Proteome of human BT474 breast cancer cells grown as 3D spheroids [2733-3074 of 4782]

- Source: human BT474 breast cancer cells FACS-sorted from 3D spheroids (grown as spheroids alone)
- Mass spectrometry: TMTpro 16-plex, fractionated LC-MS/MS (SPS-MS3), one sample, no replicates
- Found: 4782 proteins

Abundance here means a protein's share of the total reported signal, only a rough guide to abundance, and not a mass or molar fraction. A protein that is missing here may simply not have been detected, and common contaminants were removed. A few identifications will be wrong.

| Rank | Gene | Name | Share (ppm) |
| --- | --- | --- | --- |
| 2733 | DYNLL2 | Dynein light chain 2, cytoplasmic | 43 |
| 2734 | RTRAF | RNA transcription, translation and transport factor protein | 43 |
| 2735 | CC2D1B | Coiled-coil and C2 domain-containing protein 1B | 43 |
| 2736 | PTGFRN | Prostaglandin F2 receptor negative regulator | 43 |
| 2737 | XYLB | Xylulose kinase | 43 |
| 2738 | NECAP1 | Adaptin ear-binding coat-associated protein 1 | 43 |
| 2739 | ACOT8 | Acyl-coenzyme A thioesterase 8 | 42 |
| 2740 | POLR1A | DNA-directed RNA polymerase I subunit RPA1 | 42 |
| 2741 | GTPBP1 | GTP-binding protein 1 | 42 |
| 2742 | ZNF318 | Zinc finger protein 318 | 42 |
| 2743 | SPC25 | Kinetochore protein Spc25 | 42 |
| 2744 | NFATC2IP | NFATC2-interacting protein | 42 |
| 2745 | TRNAU1AP | tRNA selenocysteine 1-associated protein 1 | 42 |
| 2746 | STAT6 | Signal transducer and activator of transcription 6 | 42 |
| 2747 | MTA3 | Metastasis-associated protein MTA3 | 42 |
| 2748 | EPB41L5 | Band 4.1-like protein 5 | 42 |
| 2749 | TTC4 | Tetratricopeptide repeat protein 4 | 42 |
| 2750 | RRP9 | U3 small nucleolar RNA-interacting protein 2 | 42 |
| 2751 | RNF214 | RING finger protein 214 | 42 |
| 2752 | FTH1 | Ferritin heavy chain | 42 |
| 2753 | MCMBP | Mini-chromosome maintenance complex-binding protein | 42 |
| 2754 | KANK2 | KN motif and ankyrin repeat domain-containing protein 2 | 42 |
| 2755 | UBE2V2 | Ubiquitin-conjugating enzyme E2 variant 2 | 42 |
| 2756 | CCNT1 | Cyclin-T1 | 42 |
| 2757 | ELOC | Elongin-C | 42 |
| 2758 | VAMP2 | Vesicle-associated membrane protein 2 | 42 |
| 2759 | YEATS4 | YEATS domain-containing protein 4 | 42 |
| 2760 | ASPSCR1 | Tether containing UBX domain for GLUT4 | 42 |
| 2761 | RILPL1 | RILP-like protein 1 | 42 |
| 2762 | PPIC | Peptidyl-prolyl cis-trans isomerase C | 42 |
| 2763 | EDF1 | Endothelial differentiation-related factor 1 | 41 |
| 2764 | SCAF1 | Splicing factor, arginine/serine-rich 19 | 41 |
| 2765 | USP28 | Ubiquitin carboxyl-terminal hydrolase 28 | 41 |
| 2766 | POP7 | Ribonuclease P protein subunit p20 | 41 |
| 2767 | ZNF729 | Zinc finger protein 729 | 41 |
| 2768 | HDHD2 | Haloacid dehalogenase-like hydrolase domain-containing protein 2 | 41 |
| 2769 | ELP5 | Elongator complex protein 5 | 41 |
| 2770 | PPP1R3D | Protein phosphatase 1 regulatory subunit 3D | 41 |
| 2771 | NCAPG | Condensin complex subunit 3 | 41 |
| 2772 | QTRT1 | Queuine tRNA-ribosyltransferase catalytic subunit 1 | 41 |
| 2773 | FBXO4 | F-box only protein 4 | 41 |
| 2774 | NACC1 | Nucleus accumbens-associated protein 1 | 41 |
| 2775 | MYL9 | Myosin regulatory light polypeptide 9 | 41 |
| 2776 | COG7 | Conserved oligomeric Golgi complex subunit 7 | 41 |
| 2777 | GALNT6 | Polypeptide N-acetylgalactosaminyltransferase 6 | 41 |
| 2778 | SEC22B | Vesicle-trafficking protein SEC22b | 41 |
| 2779 | TRIM26 | Tripartite motif-containing protein 26 | 41 |
| 2780 | NT5C | 5'(3')-deoxyribonucleotidase, cytosolic type | 41 |
| 2781 | SH3BP4 | SH3 domain-binding protein 4 | 40 |
| 2782 | S100A16 | Protein S100-A16 | 40 |
| 2783 | CHMP7 | Charged multivesicular body protein 7 | 40 |
| 2784 | INTS10 | Integrator complex subunit 10 | 40 |
| 2785 | UBE2Q1 | Ubiquitin-conjugating enzyme E2 Q1 | 40 |
| 2786 | STAT2 | Signal transducer and activator of transcription 2 | 40 |
| 2787 | COPS8 | COP9 signalosome complex subunit 8 | 40 |
| 2788 | XYLT2 | Xylosyltransferase 2 | 40 |
| 2789 | GABPA | GA-binding protein alpha chain | 40 |
| 2790 | ZCCHC8 | Zinc finger CCHC domain-containing protein 8 | 40 |
| 2791 | CALCOCO2 | Calcium-binding and coiled-coil domain-containing protein 2 | 40 |
| 2792 | UBE2H | Ubiquitin-conjugating enzyme E2 H | 40 |
| 2793 | KIF3B | Kinesin-like protein KIF3B | 40 |
| 2794 | NOP14 | Nucleolar protein 14 | 40 |
| 2795 | ADIRF | Adipogenesis regulatory factor | 40 |
| 2796 | NLE1 | Notchless protein homolog 1 | 40 |
| 2797 | SNX4 | Sorting nexin-4 | 40 |
| 2798 | ARL6IP4 | ADP-ribosylation factor-like protein 6-interacting protein 4 | 40 |
| 2799 | CWC22 | Pre-mRNA-splicing factor CWC22 homolog | 40 |
| 2800 | TRIM36 | E3 ubiquitin-protein ligase TRIM36 | 40 |
| 2801 | PUDP | Pseudouridine-5'-phosphatase | 40 |
| 2802 | COPS7A | COP9 signalosome complex subunit 7a | 40 |
| 2803 | UBE3C | Ubiquitin-protein ligase E3C | 40 |
| 2804 | QPRT | Nicotinate-nucleotide pyrophosphorylase [carboxylating] | 40 |
| 2805 | HTATIP2 | Protein HTATIP2 | 40 |
| 2806 | BCL7C | B-cell CLL/lymphoma 7 protein family member C | 39 |
| 2807 | PGP | Glycerol-3-phosphate phosphatase | 39 |
| 2808 | MPHOSPH10 | U3 small nucleolar ribonucleoprotein protein MPP10 | 39 |
| 2809 | VIPAS39 | Spermatogenesis-defective protein 39 homolog | 39 |
| 2810 | GLT8D1 | Glycosyltransferase 8 domain-containing protein 1 | 39 |
| 2811 | RNF31 | E3 ubiquitin-protein ligase RNF31 | 39 |
| 2812 | TMEM123 | Porimin | 39 |
| 2813 | STXBP2 | Syntaxin-binding protein 2 | 39 |
| 2814 | FHL1 | Four and a half LIM domains protein 1 | 39 |
| 2815 | POLR3F | DNA-directed RNA polymerase III subunit RPC6 | 39 |
| 2816 | RBM45 | RNA-binding protein 45 | 39 |
| 2817 | ANAPC7 | Anaphase-promoting complex subunit 7 | 39 |
| 2818 | ARL3 | ADP-ribosylation factor-like protein 3 | 39 |
| 2819 | MARK2 | Serine/threonine-protein kinase MARK2 | 39 |
| 2820 | DCP1A | mRNA-decapping enzyme 1A | 39 |
| 2821 | CNPY3 | Protein canopy homolog 3 | 39 |
| 2822 | PAK4 | Serine/threonine-protein kinase PAK 4 | 39 |
| 2823 | SORBS2 | Sorbin and SH3 domain-containing protein 2 | 39 |
| 2824 | PSMB9 | Proteasome subunit beta type-9 | 39 |
| 2825 | MBD2 | Methyl-CpG-binding domain protein 2 | 39 |
| 2826 | PSMB8 | Proteasome subunit beta type-8 | 39 |
| 2827 | MTMR1 | Phosphatidylinositol-3-phosphate phosphatase MTMR1 | 39 |
| 2828 | ATP1B3 | Sodium/potassium-transporting ATPase subunit beta-3 | 39 |
| 2829 | ASCC1 | Activating signal cointegrator 1 complex subunit 1 | 39 |
| 2830 | XAB2 | Pre-mRNA-splicing factor SYF1 | 39 |
| 2831 | ATF7IP | Activating transcription factor 7-interacting protein 1 | 39 |
| 2832 | CLMN | Calmin | 39 |
| 2833 | CCS | Copper chaperone for superoxide dismutase | 39 |
| 2834 | IKBKB | Inhibitor of nuclear factor kappa-B kinase subunit beta | 39 |
| 2835 | MPP7 | MAGUK p55 subfamily member 7 | 38 |
| 2836 | PRXL2B | Prostamide/prostaglandin F synthase | 38 |
| 2837 | FCHO2 | F-BAR domain only protein 2 | 38 |
| 2838 | MRPL14 | Large ribosomal subunit protein uL14m | 38 |
| 2839 | CDK7 | Cyclin-dependent kinase 7 | 38 |
| 2840 | HDGFL3 | Hepatoma-derived growth factor-related protein 3 | 38 |
| 2841 | WWC3 | Protein WWC3 | 38 |
| 2842 | TRAF2 | TNF receptor-associated factor 2 | 38 |
| 2843 | TASOR | Protein TASOR | 38 |
| 2844 | KIAA2013 | Uncharacterized protein KIAA2013 | 38 |
| 2845 | CACTIN | Splicing factor Cactin | 38 |
| 2846 | UNG | Uracil-DNA glycosylase | 38 |
| 2847 | GALC | Galactocerebrosidase | 38 |
| 2848 | RBM23 | Probable RNA-binding protein 23 | 38 |
| 2849 | MTOR | Serine/threonine-protein kinase mTOR | 38 |
| 2850 | SLU7 | Pre-mRNA-splicing factor SLU7 | 38 |
| 2851 | MAP1S | Microtubule-associated protein 1S | 38 |
| 2852 | VIRMA | Protein virilizer homolog | 38 |
| 2853 | TBC1D2B | TBC1 domain family member 2B | 38 |
| 2854 | UBR7 | Putative E3 ubiquitin-protein ligase UBR7 | 38 |
| 2855 | SUPT4H1 | Transcription elongation factor SPT4 | 38 |
| 2856 | MB | Myoglobin | 38 |
| 2857 | FAIM | Fas apoptotic inhibitory molecule 1 | 38 |
| 2858 | PRRC2B | Protein PRRC2B | 38 |
| 2859 | CYFIP1 | Cytoplasmic FMR1-interacting protein 1 | 38 |
| 2860 | WASH2P | WAS protein family homolog 2 | 38 |
| 2861 | ARHGEF17 | Rho guanine nucleotide exchange factor 17 | 38 |
| 2862 | RAPGEF6 | Rap guanine nucleotide exchange factor 6 | 38 |
| 2863 | NDUFA2 | NADH dehydrogenase [ubiquinone] 1 alpha subcomplex subunit 2 | 38 |
| 2864 | UBE2R2 | Ubiquitin-conjugating enzyme E2 R2 | 38 |
| 2865 | GABARAP | Gamma-aminobutyric acid receptor-associated protein | 38 |
| 2866 | RIOX1 | Ribosomal oxygenase 1 | 38 |
| 2867 | TCAF1 | TRPM8 channel-associated factor 1 | 38 |
| 2868 | KPNA3 | Importin subunit alpha-4 | 38 |
| 2869 | MRPS2 | Small ribosomal subunit protein uS2m | 38 |
| 2870 | TRIM16 | Tripartite motif-containing protein 16 | 38 |
| 2871 | GFAP | Glial fibrillary acidic protein | 38 |
| 2872 | MPG | DNA-3-methyladenine glycosylase | 38 |
| 2873 | FLOT2 | Flotillin-2 | 38 |
| 2874 | DCUN1D5 | DCN1-like protein 5 | 37 |
| 2875 | AGRN | Agrin | 37 |
| 2876 | IMMT | MICOS complex subunit MIC60 | 37 |
| 2877 | TRMT1 | tRNA (guanine(26)-N(2))-dimethyltransferase | 37 |
| 2878 | EXOC8 | Exocyst complex component 8 | 37 |
| 2879 | TEX10 | Testis-expressed protein 10 | 37 |
| 2880 | DLGAP5 | Disks large-associated protein 5 | 37 |
| 2881 | RCL1 | RNA 3'-terminal phosphate cyclase-like protein | 37 |
| 2882 | SCCPDH | Saccharopine dehydrogenase-like oxidoreductase | 37 |
| 2883 | NAPG | Gamma-soluble NSF attachment protein | 37 |
| 2884 | ANAPC2 | Anaphase-promoting complex subunit 2 | 37 |
| 2885 | NT5DC2 | 5'-nucleotidase domain-containing protein 2 | 37 |
| 2886 | REPS2 | RalBP1-associated Eps domain-containing protein 2 | 37 |
| 2887 | DGLUCY | D-glutamate cyclase, mitochondrial | 37 |
| 2888 | DENND4C | DENN domain-containing protein 4C | 37 |
| 2889 | SMC6 | Structural maintenance of chromosomes protein 6 | 37 |
| 2890 | EXOC2 | Exocyst complex component 2 | 37 |
| 2891 | BTAF1 | TATA-binding protein-associated factor 172 | 37 |
| 2892 | MYH11 | Myosin-11 | 37 |
| 2893 | EGLN1 | Egl nine homolog 1 | 37 |
| 2894 | RPAP1 | RNA polymerase II-associated protein 1 | 37 |
| 2895 | DNAAF10 | Dynein axonemal assembly factor 10 | 37 |
| 2896 | GOPC | Golgi-associated PDZ and coiled-coil motif-containing protein | 37 |
| 2897 | COG5 | Conserved oligomeric Golgi complex subunit 5 | 37 |
| 2898 | GCA | Grancalcin | 37 |
| 2899 | SRGAP2 | SLIT-ROBO Rho GTPase-activating protein 2 | 37 |
| 2900 | NCOA3 | Nuclear receptor coactivator 3 | 36 |
| 2901 | OSBPL1A | Oxysterol-binding protein-related protein 1 | 36 |
| 2902 | PIH1D1 | PIH1 domain-containing protein 1 | 36 |
| 2903 | PYCR2 | Pyrroline-5-carboxylate reductase 2 | 36 |
| 2904 | DDX20 | Probable ATP-dependent RNA helicase DDX20 | 36 |
| 2905 | RHPN2 | Rhophilin-2 | 36 |
| 2906 | NDUFS7 | NADH dehydrogenase [ubiquinone] iron-sulfur protein 7, mitochondrial | 36 |
| 2907 | MRPL37 | Large ribosomal subunit protein mL37 | 36 |
| 2908 | LSM12 | Protein LSM12 | 36 |
| 2909 | IDUA | Alpha-L-iduronidase | 36 |
| 2910 | ABT1 | Activator of basal transcription 1 | 36 |
| 2911 | PSMG3 | Proteasome assembly chaperone 3 | 36 |
| 2912 | SLC25A3 | Solute carrier family 25 member 3 | 36 |
| 2913 | RPL36AL | Ribosomal protein eL42-like | 36 |
| 2914 | DMD | Dystrophin | 36 |
| 2915 | CALCOCO1 | Calcium-binding and coiled-coil domain-containing protein 1 | 36 |
| 2916 | IQSEC1 | IQ motif and SEC7 domain-containing protein 1 | 36 |
| 2917 | DTNBP1 | Dysbindin | 36 |
| 2918 | MTMR9 | Myotubularin-related protein 9 | 36 |
| 2919 | RHOA | Transforming protein RhoA | 36 |
| 2920 | SH3D19 | SH3 domain-containing protein 19 | 36 |
| 2921 | TIMM13 | Mitochondrial import inner membrane translocase subunit Tim13 | 36 |
| 2922 | MIOS | GATOR2 complex protein MIOS | 36 |
| 2923 | ANAPC1 | Anaphase-promoting complex subunit 1 | 36 |
| 2924 | CHTF8 | Chromosome transmission fidelity protein 8 homolog | 36 |
| 2925 | MNAT1 | CDK-activating kinase assembly factor MAT1 | 36 |
| 2926 | PXN | Paxillin | 36 |
| 2927 | SP100 | Nuclear autoantigen Sp-100 | 36 |
| 2928 | RSRC2 | Arginine/serine-rich coiled-coil protein 2 | 36 |
| 2929 | CTSL | Procathepsin L | 36 |
| 2930 | CLU | Clusterin | 36 |
| 2931 | L2HGDH | L-2-hydroxyglutarate dehydrogenase, mitochondrial | 36 |
| 2932 | MAP1LC3B2 | Microtubule-associated protein 1 light chain 3 beta 2 | 36 |
| 2933 | STK26 | Serine/threonine-protein kinase 26 | 36 |
| 2934 | LAMTOR2 | Ragulator complex protein LAMTOR2 | 36 |
| 2935 | MPDZ | Multiple PDZ domain protein | 36 |
| 2936 | ATP2B1 | Plasma membrane calcium-transporting ATPase 1 | 35 |
| 2937 | TSC2 | Tuberin | 35 |
| 2938 | CCZ1 | Vacuolar fusion protein CCZ1 homolog | 35 |
| 2939 | VPS52 | Vacuolar protein sorting-associated protein 52 homolog | 35 |
| 2940 | UQCC2 | Ubiquinol-cytochrome c reductase complex assembly factor 2 | 35 |
| 2941 | DHRS11 | Dehydrogenase/reductase SDR family member 11 | 35 |
| 2942 | MTPN | Myotrophin | 35 |
| 2943 | ENPP1 | Ectonucleotide pyrophosphatase/phosphodiesterase family member 1 | 35 |
| 2944 | SCYL2 | SCY1-like protein 2 | 35 |
| 2945 | USP4 | Ubiquitin carboxyl-terminal hydrolase 4 | 35 |
| 2946 | GTF2A1 | Transcription initiation factor IIA subunit 1 | 35 |
| 2947 | POGLUT3 | Protein O-glucosyltransferase 3 | 35 |
| 2948 | UTP6 | U3 small nucleolar RNA-associated protein 6 homolog | 35 |
| 2949 | SMAP1 | Stromal membrane-associated protein 1 | 35 |
| 2950 | ACSF3 | Malonate--CoA ligase ACSF3, mitochondrial | 35 |
| 2951 | RB1 | Retinoblastoma-associated protein | 35 |
| 2952 | NUDT2 | Bis(5'-nucleosyl)-tetraphosphatase [asymmetrical] | 35 |
| 2953 | NCKIPSD | NCK-interacting protein with SH3 domain | 35 |
| 2954 | TUT7 | Terminal uridylyltransferase 7 | 35 |
| 2955 | VPS33A | Vacuolar protein sorting-associated protein 33A | 35 |
| 2956 | ECHDC1 | Ethylmalonyl-CoA decarboxylase | 35 |
| 2957 | PUM3 | Pumilio homolog 3 | 35 |
| 2958 | IQGAP3 | Ras GTPase-activating-like protein IQGAP3 | 35 |
| 2959 | DCAF8 | DDB1- and CUL4-associated factor 8 | 35 |
| 2960 | RPUSD2 | Pseudouridylate synthase RPUSD2 | 35 |
| 2961 | EXOSC1 | Exosome complex component CSL4 | 35 |
| 2962 | NCOA7 | Nuclear receptor coactivator 7 | 35 |
| 2963 | PDLIM4 | PDZ and LIM domain protein 4 | 35 |
| 2964 | PELO | Protein pelota homolog | 35 |
| 2965 | SLBP | Histone RNA hairpin-binding protein | 35 |
| 2966 | MGAT1 | Alpha-1,3-mannosyl-glycoprotein 2-beta-N-acetylglucosaminyltransferase | 35 |
| 2967 | TPBG | Trophoblast glycoprotein | 35 |
| 2968 | CHTOP | Chromatin target of PRMT1 protein | 35 |
| 2969 | SPINT2 | Kunitz-type protease inhibitor 2 | 35 |
| 2970 | COG3 | Conserved oligomeric Golgi complex subunit 3 | 35 |
| 2971 | ITGA3 | Integrin alpha-3 | 35 |
| 2972 | ZNF579 | Zinc finger protein 579 | 34 |
| 2973 | DHX38 | Pre-mRNA-splicing factor ATP-dependent RNA helicase PRP16 | 34 |
| 2974 | MRPS34 | Small ribosomal subunit protein mS34 | 34 |
| 2975 | POLR3C | DNA-directed RNA polymerase III subunit RPC3 | 34 |
| 2976 | TMED4 | Transmembrane emp24 domain-containing protein 4 | 34 |
| 2977 | ATL3 | Atlastin-3 | 34 |
| 2978 | TAB1 | TGF-beta-activated kinase 1 and MAP3K7-binding protein 1 | 34 |
| 2979 | EIF1 | Eukaryotic translation initiation factor 1 | 34 |
| 2980 | FAH | Fumarylacetoacetase | 34 |
| 2981 | RPS26 | Small ribosomal subunit protein eS26 | 34 |
| 2982 | UXS1 | UDP-glucuronic acid decarboxylase 1 | 34 |
| 2983 | SMPD1 | Sphingomyelin phosphodiesterase | 34 |
| 2984 | TAF2 | Transcription initiation factor TFIID subunit 2 | 34 |
| 2985 | UTP20 | Small subunit processome component 20 homolog | 34 |
| 2986 | HMMR | Hyaluronan mediated motility receptor | 34 |
| 2987 | WDR55 | WD repeat-containing protein 55 | 34 |
| 2988 | CDC42BPA | Serine/threonine-protein kinase MRCK alpha | 34 |
| 2989 | NCDN | Neurochondrin | 34 |
| 2990 | TP53 | Cellular tumor antigen p53 | 34 |
| 2991 | FRG1 | Protein FRG1 | 34 |
| 2992 | CIC | Protein capicua homolog | 34 |
| 2993 | UQCRFS1 | Cytochrome b-c1 complex subunit Rieske, mitochondrial | 34 |
| 2994 | PRKACA | cAMP-dependent protein kinase catalytic subunit alpha | 34 |
| 2995 | SHMT1 | Serine hydroxymethyltransferase, cytosolic | 34 |
| 2996 | ARK2N | Protein ARK2N | 33 |
| 2997 | UBE4B | Ubiquitin conjugation factor E4 B | 33 |
| 2998 | ACP6 | Lysophosphatidic acid phosphatase type 6 | 33 |
| 2999 | SIRT1 | NAD-dependent protein deacetylase sirtuin-1 | 33 |
| 3000 | RGS10 | Regulator of G-protein signaling 10 | 33 |
| 3001 | NDUFAF4 | NADH dehydrogenase [ubiquinone] 1 alpha subcomplex assembly factor 4 | 33 |
| 3002 | CDK9 | Cyclin-dependent kinase 9 | 33 |
| 3003 | TACC1 | Transforming acidic coiled-coil-containing protein 1 | 33 |
| 3004 | CPQ | Carboxypeptidase Q | 33 |
| 3005 | TRIM56 | E3 ubiquitin-protein ligase TRIM56 | 33 |
| 3006 | TMEM165 | Putative divalent cation/proton antiporter TMEM165 | 33 |
| 3007 | PHF14 | PHD finger protein 14 | 33 |
| 3008 | FRYL | Protein furry homolog-like | 33 |
| 3009 | HIF1AN | Hypoxia-inducible factor 1-alpha inhibitor | 33 |
| 3010 | RRAS2 | Ras-related protein R-Ras2 | 33 |
| 3011 | HSPA13 | Heat shock 70 kDa protein 13 | 33 |
| 3012 | PLEKHA5 | Pleckstrin homology domain-containing family A member 5 | 33 |
| 3013 | RPN2 | Dolichyl-diphosphooligosaccharide--protein glycosyltransferase subunit 2 | 33 |
| 3014 | ATP6V0D1 | V-type proton ATPase subunit d 1 | 33 |
| 3015 | MYL6B | Myosin light chain 6B | 33 |
| 3016 | AKT2 | RAC-beta serine/threonine-protein kinase | 33 |
| 3017 | BMP2KL | Putative BMP-2-inducible kinase-like protein | 33 |
| 3018 | RNF14 | E3 ubiquitin-protein ligase RNF14 | 33 |
| 3019 | PSME3IP1 | PSME3-interacting protein | 33 |
| 3020 | ATP6V1F | V-type proton ATPase subunit F | 33 |
| 3021 | SAP18 | Histone deacetylase complex subunit SAP18 | 33 |
| 3022 | STXBP1 | Syntaxin-binding protein 1 | 33 |
| 3023 | NUMB | Protein numb homolog | 33 |
| 3024 | TM9SF3 | Transmembrane 9 superfamily member 3 | 33 |
| 3025 | QTRT2 | Queuine tRNA-ribosyltransferase accessory subunit 2 | 33 |
| 3026 | PPWD1 | Peptidylprolyl isomerase domain and WD repeat-containing protein 1 | 33 |
| 3027 | PANK2 | Pantothenate kinase 2, mitochondrial | 33 |
| 3028 | COBLL1 | Cordon-bleu protein-like 1 | 33 |
| 3029 | WASHC4 | WASH complex subunit 4 | 32 |
| 3030 | KIF15 | Kinesin-like protein KIF15 | 32 |
| 3031 | UCK2 | Uridine-cytidine kinase 2 | 32 |
| 3032 | RNF25 | E3 ubiquitin-protein ligase RNF25 | 32 |
| 3033 | NOL8 | Nucleolar protein 8 | 32 |
| 3034 | DYNLT1 | Dynein light chain Tctex-type 1 | 32 |
| 3035 | RNF2 | E3 ubiquitin-protein ligase RING2 | 32 |
| 3036 | KIF1C | Kinesin-like protein KIF1C | 32 |
| 3037 | NECAP2 | Adaptin ear-binding coat-associated protein 2 | 32 |
| 3038 | CUTC | Copper homeostasis protein cutC homolog | 32 |
| 3039 | ALDH3A2 | Aldehyde dehydrogenase family 3 member A2 | 32 |
| 3040 | PDCL | Phosducin-like protein | 32 |
| 3041 | ITPRID2 | Protein ITPRID2 | 32 |
| 3042 | PDK1 | [Pyruvate dehydrogenase (acetyl-transferring)] kinase isozyme 1, mitochondrial | 32 |
| 3043 | MAP3K10 | Mitogen-activated protein kinase kinase kinase 10 | 32 |
| 3044 | GPR107 | Protein GPR107 | 32 |
| 3045 | LNPEP | Leucyl-cystinyl aminopeptidase | 32 |
| 3046 | GNAI3 | Guanine nucleotide-binding protein G(i) subunit alpha-3 | 32 |
| 3047 | YIPF3 | Protein YIPF3 | 32 |
| 3048 | VAMP3 | Vesicle-associated membrane protein 3 | 32 |
| 3049 | CCNB1 | G2/mitotic-specific cyclin-B1 | 32 |
| 3050 | CDC42EP4 | Cdc42 effector protein 4 | 32 |
| 3051 | POLDIP3 | Polymerase delta-interacting protein 3 | 32 |
| 3052 | NSL1 | Kinetochore-associated protein NSL1 homolog | 32 |
| 3053 | ZBTB7A | Zinc finger and BTB domain-containing protein 7A | 32 |
| 3054 | NUF2 | Kinetochore protein Nuf2 | 32 |
| 3055 | ZFTRAF1 | Zinc finger TRAF-type-containing protein 1 | 32 |
| 3056 | SKIC2 | Superkiller complex protein 2 | 32 |
| 3057 | HINT2 | Adenosine 5'-monophosphoramidase HINT2 | 32 |
| 3058 | ZC3H7A | Zinc finger CCCH domain-containing protein 7A | 32 |
| 3059 | DDOST | Dolichyl-diphosphooligosaccharide--protein glycosyltransferase 48 kDa subunit | 31 |
| 3060 | GRB7 | Growth factor receptor-bound protein 7 | 31 |
| 3061 | DCK | Deoxycytidine kinase | 31 |
| 3062 | DYM | Dymeclin | 31 |
| 3063 | DLG5 | Disks large homolog 5 | 31 |
| 3064 | PPP1R9A | Neurabin-1 | 31 |
| 3065 | TP53RK | EKC/KEOPS complex subunit TP53RK | 31 |
| 3066 | SETDB1 | Histone-lysine N-methyltransferase SETDB1 | 31 |
| 3067 | CLASRP | CLK4-associating serine/arginine rich protein | 31 |
| 3068 | C11orf98 | Uncharacterized protein C11orf98 | 31 |
| 3069 | DIP2B | Disco-interacting protein 2 homolog B | 31 |
| 3070 | ACSL5 | Long-chain-fatty-acid--CoA ligase 5 | 31 |
| 3071 | HIKESHI | Protein Hikeshi | 31 |
| 3072 | BECN1 | Beclin-1 | 31 |
| 3073 | POFUT2 | GDP-fucose protein O-fucosyltransferase 2 | 31 |
| 3074 | ANKRD17 | Ankyrin repeat domain-containing protein 17 | 31 |